# Q5D1D5 (Guanylate binding protein 1), Homo sapiens

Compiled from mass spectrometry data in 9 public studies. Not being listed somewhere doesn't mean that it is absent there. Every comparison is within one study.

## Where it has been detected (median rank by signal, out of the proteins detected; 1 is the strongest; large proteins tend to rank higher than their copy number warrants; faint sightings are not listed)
- macrophages: rank 36 of 3900 (1 study)
- coronary artery smooth muscle cells: rank 810 of 3800 (1 study)
- hTERT-BJ-5ta fibroblasts: rank 1000 of 2300 (1 study)
- T2 cells: rank 1500 of 4700 (1 study)
- colon mucosa: rank 1300 of 3100 (2 studies, 1100 to 1600)
- craniopharyngioma: rank 2000 of 5300 (1 study)
- T24 cells: rank 2900 of 5700 (1 study)

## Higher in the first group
- interferon gamma (M1 polarisation) vs M-CSF-only control, in surface proteins of human monocyte-derived macrophages differentiated in culture from CD14+ blood monocytes: 18× (n=2)

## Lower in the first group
- M2a vs M1 polarization, both in 2D culture, in human macrophages cultured on type I collagen: 82× (n=2)
- M2a vs M1 polarization, both in 3D collagen gel, in human macrophages cultured on type I collagen: 94× (n=2)